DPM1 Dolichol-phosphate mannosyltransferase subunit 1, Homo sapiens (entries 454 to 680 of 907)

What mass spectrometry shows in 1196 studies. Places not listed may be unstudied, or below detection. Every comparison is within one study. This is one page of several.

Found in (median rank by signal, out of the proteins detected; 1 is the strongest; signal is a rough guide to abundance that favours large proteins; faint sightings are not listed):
- cortical organoids  #1900 of 4900 (4 studies, 1300 to 2900)
- dermal microvascular endothelial cells  #2200 of 6700 (2 studies, 1100 to 3400)
- iPSC-derived podocytes  #1600 of 3400 (1 study)
- Capan-2 cells  #1900 of 4900 (1 study)
- HepAD38 cells  #1800 of 4400 (1 study)
- SUM159PT cells  #2100 of 5600 (5 studies, 1100 to 3400)
- podocytes  #1400 of 2700 (2 studies, 1300 to 1500)
- activated CD4+ T cells  #1600 of 3400 (1 study)
- MO3.13 cells  #1400 of 2400 (2 studies, 1100 to 1600)
- carotid atherosclerotic plaque  #1900 of 4400 (1 study)
- myoblasts  #1400 of 2700 (2 studies, 1000 to 1900)
- CuFi-5 cells  #1700 of 3700 (1 study)
- internal thoracic artery endothelial cells  #1500 of 3000 (1 study)
- dermal lymphatic endothelial cells  #1900 of 4600 (1 study)
- urothelial tumor cells  #1700 of 3700 (1 study)
- BT12 cells  #1400 of 2400 (1 study)
- WI-38 cells  #1400 of 2500 (1 study)
- lung  #1800 of 4000 (8 studies, middle half 1500 to 2100)
- organotypic epidermis  #2300 of 6700 (1 study)
- honeycomb cyst airway  #1700 of 3500 (1 study)
- MRC-5 cells  #1700 of 3500 (1 study)
- conventional CD4+ T cells  #1500 of 3000 (1 study)
- Huh-7 Lunet cells  #1500 of 2700 (1 study)
- UM-UC-3 cells  #1800 of 4100 (2 studies, 1500 to 2200)
- neutrophils  #1800 of 4100 (2 studies, 1700 to 1900)
- SeAx cells  #1700 of 3500 (1 study)
- lung microvascular endothelial cells  #1900 of 4600 (1 study)
- iPSC-derived dopaminergic neurons  #2700 of 8800 (1 study)
- HFFF2 cells (Homo sapiens with Human betaherpesvirus 5)  #2400 of 6800 (1 study)
- SKM-1 cells  #2200 of 6000 (1 study)
- HEK293T cells (Homo sapiens with Severe acute respiratory syndrome coronavirus 2)  #2100 of 5200 (1 study)
- VL-17A cells  #2200 of 6100 (1 study)
- DKFZ-BT40 cells  #2200 of 5600 (1 study)
- pluripotent stem cells  #2200 of 5600 (1 study)
- blood platelets  #1600 of 3200 (3 studies, 1000 to 1900)
- KGN cells  #1800 of 4100 (3 studies, 1500 to 2000)
- meninges  #1500 of 2800 (2 studies)
- CCRF-CEM cells  #1700 of 3600 (1 study)
- HMC3 cells  #2600 of 8100 (2 studies, 1500 to 3700)
- platelets  #1700 of 3300 (6 studies, 960 to 2400)
- A549 cells (Homo sapiens with Severe acute respiratory syndrome coronavirus 2)  #1800 of 4100 (4 studies, 910 to 2900)
- mature monocyte-derived dendritic cells  #1800 of 3800 (1 study)
- testis  #2200 of 5700 (1 study)
- H1975 cells  #1600 of 3000 (1 study)
- skin-derived mast cells  #1900 of 4100 (1 study)
- coronary artery smooth muscle cells  #1800 of 3600 (2 studies, 1700 to 1900)
- endometrium  #1800 of 4000 (1 study)
- interventricular septum  #2200 of 5400 (1 study)
- HPB-ALL cells  #1700 of 3200 (1 study)
- Caco-2 cells (Homo sapiens with Severe acute respiratory syndrome coronavirus 2)  #2100 of 5200 (3 studies, 2100 to 2300)
- metastatic pancreatic ductal adenocarcinoma tumor  #2500 of 7000 (1 study)
- stem cell-derived islets  #2000 of 4700 (1 study)
- Patu-T cells  #1600 of 2800 (1 study)
- EOL-1 cells  #2300 of 5900 (1 study)
- brain  #2200 of 5700 (2 studies, 2000 to 2400)
- NCI-H1650 cells  #1700 of 3300 (1 study)
- double-positive cells  #2300 of 5800 (1 study)
- induced regulatory T cells  #1800 of 3500 (1 study)
- iPSC-derived midbrain progenitor cells  #2400 of 6700 (1 study)
- HepaRG cells  #1400 of 2200 (2 studies, 1400 to 1500)
- middle temporal gyrus  #1700 of 3200 (1 study)
- heart  #2000 of 4300 (2 studies, 1900 to 2100)
- sperm  #2100 of 5000 (4 studies, 1200 to 2900)
- NUGC cells  #1400 of 2200 (1 study)
- PC-3 and PC-3M cells  #1500 of 2600 (1 study)
- TT cells  #2700 of 8100 (1 study)
- KBM-7 cells  #2600 of 7500 (1 study)
- CD3+ T cells  #1700 of 3100 (1 study)
- sensorimotor cortex  #1700 of 3200 (1 study)
- brain organoids (Homo sapiens with Oropouche virus)  #2200 of 5200 (1 study)
- UT-7 cells  #2300 of 5900 (1 study)
- skull bone marrow  #2000 of 4300 (1 study)
- 3D bone model  #1800 of 3300 (1 study)
- glioblastoma tumor  #1700 of 3100 (1 study)
- HFFF2 cells  #2500 of 6700 (1 study)
- RS4;11 cells  #2300 of 5800 (1 study)
- oral squamous cell carcinoma  #2100 of 4600 (1 study)
- brainstem  #1900 of 4000 (1 study)
- memory T cells  #2300 of 5500 (1 study)
- TIG-3 cells  #2500 of 6700 (1 study)
- monocyte-derived mature dendritic cells (Homo sapiens with Human alphaherpesvirus 2)  #1900 of 3900 (1 study)
- epidermis of skin equivalent  #1900 of 3700 (1 study)
- Ewing sarcoma xenograft tumors (Homo sapiens with Mus musculus)  #2300 of 5600 (1 study)
- iPSC-derived retinal pigment epithelium  #2700 of 7600 (1 study)
- left ventricle myocardium  #1600 of 2800 (1 study)
- neuroblastoma cells  #1900 of 3800 (1 study)
- WM-266-4 cells  #1500 of 2500 (1 study)
- mesenchymal stem cells  #2200 of 4800 (4 studies, 550 to 3300)
- colon goblet cells  #2600 of 6800 (1 study)
- OCI-AML2 cells  #2300 of 5200 (2 studies, 1900 to 2700)
- HBEC3-KT cells  #2100 of 4600 (1 study)
- BJ-5ta cells  #2500 of 6400 (1 study)
- SUP-T1 cells  #1600 of 2700 (2 studies, 1300 to 1900)
- aortic smooth muscle cells  #2300 of 5300 (1 study)
- KM12L4a cells  #2400 of 5600 (1 study)
- NCI-H292 cells  #1400 of 2000 (1 study)
- neurons  #2400 of 5800 (1 study)
- OCI-AML5 cells  #2400 of 5900 (1 study)
- Ramos cells  #2400 of 5500 (4 studies, 2000 to 2900)
- trophectoderm stem cells  #1700 of 3000 (1 study)
- 1411H cells  #1400 of 2100 (1 study)
- kidney cortex  #2200 of 4600 (2 studies, 2000 to 2300)
- MKN cells  #1500 of 2200 (1 study)
- small airway  #1600 of 2600 (1 study)
- MCF7 and T47D cells  #2700 of 7400 (1 study)
- olfactory bulb  #1800 of 3300 (1 study)
- stem cell-derived cardiomyocyte aggregates  #2000 of 4000 (1 study)
- MM6 cells  #2500 of 5900 (1 study)
- hematopoietic stem cells  #1900 of 3500 (1 study)
- monocyte-derived mature dendritic cells  #2000 of 3900 (1 study)
- MCF7-TR cells  #1800 of 3100 (1 study)
- HFFF-TERT fibroblasts (Homo sapiens with Human betaherpesvirus 5)  #2700 of 7000 (2 studies, 2000 to 3400)
- SW1710 cells  #1600 of 2500 (1 study)
- KG-1 cells  #2500 of 6000 (1 study)
- AC16 cells (Homo sapiens with Severe acute respiratory syndrome coronavirus 2)  #2100 of 4400 (1 study)
- U937 cells  #2400 of 5400 (6 studies, 2200 to 2600)
- U251 cells  #2400 of 5400 (3 studies, 1500 to 2500)
- HEL92.1.7 cells  #2500 of 5800 (1 study)
- bronchial epithelial cells  #2200 of 4600 (2 studies, 1900 to 2500)
- SD-1 cells  #2500 of 5700 (1 study)
- WM239A cells  #2800 of 7200 (1 study)
- pancreatic stellate cells  #2100 of 4200 (1 study)
- NLF cells  #1900 of 3600 (1 study)
- ACH-3P cells  #1700 of 2600 (1 study)
- SIG-M5 cells  #2500 of 5800 (1 study)
- A549-ACE2 cells  #2500 of 5700 (3 studies, 1800 to 3300)
- ventricular zone  #1700 of 2600 (1 study)
- Panc-1 cells  #2700 of 6600 (5 studies, 2100 to 4000)
- NB4 cells  #2300 of 4900 (2 studies, 2000 to 2600)
- U1 cells (Homo sapiens with Human immunodeficiency virus 1)  #2600 of 6400 (1 study)
- ERα-CALUX cells  #2300 of 4700 (1 study)
- Caco-2 cells  #2200 of 4500 (5 studies, 1000 to 2900)
- JeKo-1 cells  #2500 of 5500 (1 study)
- PL-21 cells  #2500 of 5700 (1 study)
- BxPC-3 cells  #1900 of 3400 (2 studies)
- HPAC cells  #2600 of 6100 (1 study)
- myoblasts (Homo sapiens with Zika virus)  #1900 of 3300 (1 study)
- HGEK-16 gingival keratinocytes (Homo sapiens with Aggregatibacter actinomycetemcomitans)  #1900 of 3300 (1 study)
- bronchial epithelial cells (Homo sapiens with Severe acute respiratory syndrome-related coronavirus)  #2500 of 5400 (1 study)
- A549-hACE2 cells  #2700 of 6700 (1 study)
- epidermis  #1700 of 2600 (1 study)
- P12-ICHIKAWA cells  #1900 of 3300 (1 study)
- RC-K8 cells  #3000 of 7800 (1 study)
- MOLT-16 cells  #1900 of 3400 (1 study)
- OCI-AML3 cells  #2200 of 4300 (3 studies, 2000 to 2600)
- SiHa cells (Homo sapiens with Human papillomavirus type 16)  #2100 of 3900 (1 study)
- nasal epithelium ALI culture (Homo sapiens with Severe acute respiratory syndrome coronavirus 2)  #2200 of 4300 (1 study)
- SK-BR-3 cells  #2500 of 5600 (3 studies, 1500 to 3800)
- Mono-Mac-6 cells  #2600 of 6000 (1 study)
- foreskin fibroblasts  #1900 of 3000 (3 studies, 710 to 2300)
- ALL-SIL cells  #1900 of 3300 (1 study)
- nasal epithelium ALI culture  #2200 of 4300 (1 study)
- imBMEP-A cells  #2000 of 3500 (1 study)
- N/TERT keratinocytes  #2300 of 4700 (1 study)
- left ventricle  #2700 of 6200 (3 studies, 2200 to 3400)
- lymphoblastoid cells  #2100 of 3600 (2 studies, 1500 to 2600)
- UPMD2 cells  #1900 of 3200 (1 study)
- endothelial cells  #2300 of 4300 (1 study)
- A549-hACE2 cells (Homo sapiens with Severe acute respiratory syndrome coronavirus 2)  #2800 of 6700 (1 study)
- 2102Ep cells  #2000 of 3200 (1 study)
- bronchial epithelial cells (Homo sapiens with Severe acute respiratory syndrome coronavirus 2)  #2500 of 5400 (1 study)
- HSB-2 cells  #2000 of 3300 (1 study)
- epithelium overlying fibroblastic foci  #1700 of 2500 (1 study)
- ileum  #2100 of 3500 (1 study)
- pleura  #2600 of 5500 (1 study)
- HGEK-16 gingival keratinocytes (Homo sapiens with Aggregatibacter aphrophilus)  #2000 of 3300 (1 study)
- HFFF-TERT fibroblasts (Homo sapiens with Vaccinia virus)  #2900 of 6900 (2 studies, 1700 to 4200)
- ovarian clear cell carcinoma cells  #2800 of 6100 (1 study)
- PLB-985 cells  #2700 of 5900 (1 study)
- HFFF-TERT fibroblasts  #2900 of 6900 (2 studies, 1600 to 4300)
- RD cells (Homo sapiens with Enterovirus A71)  #1800 of 2600 (1 study)
- WPMY-1 cells  #2000 of 3100 (1 study)
- KG-1a cells  #2800 of 6000 (1 study)
- high-grade glioma  #2400 of 4600 (1 study)
- MDA-MB-231-LM2 cells  #2700 of 5600 (1 study)
- 1321N1 cells  #3700 of 11000 (1 study)
- ME-1 cells  #2700 of 5800 (1 study)
- COR-L24 cells  #3300 of 8500 (1 study)
- SU.86.86 cells  #3200 of 7900 (1 study)
- HGEK-16 gingival keratinocytes  #2000 of 3100 (1 study)
- OCI-Ly1 cells  #3200 of 7900 (1 study)
- 1BR3-hTERT cells  #3100 of 7400 (1 study)
- cardiac organoids  #2600 of 5200 (2 studies, 1800 to 3500)
- Caki-1 cells  #2100 of 3400 (1 study)
- peripheral blood leukocytes  #2300 of 4100 (1 study)
- LOUCY cells  #2200 of 3600 (1 study)
- circulating osteoprogenitor cells  #1900 of 2900 (1 study)
- A549-ACE2 cells (Homo sapiens with Severe acute respiratory syndrome-related coronavirus)  #2800 of 5700 (1 study)
- muscle-tendon tissue  #2000 of 3000 (1 study)
- HEL cells  #2700 of 5500 (1 study)
- Expi293F cells  #2200 of 3400 (1 study)
- HFF-1 cells (Homo sapiens with Monkeypox virus)  #2000 of 3000 (1 study)
- ACHN cells  #2200 of 3400 (1 study)
- AsPC-1 cells  #2700 of 5300 (2 studies, 2500 to 3000)
- SNU-423 cells  #3000 of 6600 (1 study)
- myocardium  #2900 of 6000 (1 study)
- KARPAS-45 cells  #2200 of 3400 (1 study)
- HGEK-16 gingival keratinocytes (Homo sapiens with Aggregatibacter aphrophilus with Aggregatibacter actinomycetemcomitans)  #2200 of 3300 (1 study)
- kidney tubulointerstitium  #3100 of 6800 (1 study)
- WaGa cells (Homo sapiens with Merkel cell polyomavirus)  #2400 of 4200 (1 study)
- thymus  #2100 of 3100 (1 study)
- tonsil  #2700 of 5000 (1 study)
- dental pulp stem cells  #2500 of 4400 (1 study)
- SW48 cells  #2200 of 3400 (1 study)
- CD34+ hematopoietic stem/progenitor cells  #3200 of 7000 (1 study)
- right atrial appendage  #2400 of 3900 (1 study)
- Mast97 cells  #3600 of 8700 (1 study)
- tear fluid  #2200 of 3200 (2 studies)
- Ewing sarcoma cells  #3300 of 7300 (1 study)
- 143B cells  #2600 of 4500 (1 study)
- embryoid bodies  #3300 of 7200 (1 study)
- A549-ACE2 cells (Homo sapiens with Severe acute respiratory syndrome coronavirus 2)  #2900 of 5700 (3 studies, 1700 to 3100)
- SW1990 cells  #3300 of 7000 (1 study)
- tumor  #3100 of 6200 (1 study)
- PEER cells  #2300 of 3400 (1 study)
- spleen  #2200 of 3200 (1 study)
- OKF6/TERT1 cells  #2500 of 4100 (1 study)
- urothelial cells (Homo sapiens with BK polyomavirus)  #3400 of 7500 (1 study)
- SK-MEL-239 cells  #2700 of 4700 (1 study)
- OMM2.5 cells  #2300 of 3400 (1 study)
- intracellular in epithelial cells (Pseudomonas aeruginosa with Homo sapiens)  #2600 of 4200 (1 study)
- SET-2 cells  #3100 of 5900 (1 study)
- meibomian gland carcinoma cells  #2500 of 3800 (1 study)
- Hep3B2.1-7 cells  #3300 of 6600 (1 study)
- OVCAR-8 cells  #3200 of 6300 (2 studies, 2300 to 4100)
- PeTa cells  #2400 of 3700 (1 study)
- cerebral cortex  #3000 of 5600 (3 studies, 2000 to 3100)